## Bos taurus HSDL1, Inactive hydroxysteroid dehydrogenase-like protein 1

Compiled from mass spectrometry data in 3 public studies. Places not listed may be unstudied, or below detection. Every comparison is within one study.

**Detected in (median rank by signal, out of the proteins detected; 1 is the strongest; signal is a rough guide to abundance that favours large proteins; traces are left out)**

  embryo  no. 1200 of 1700 (1 study)
  arcuate nucleus  no. 2100 of 4300 (1 study)
  kidney  no. 3100 of 5200 (1 study)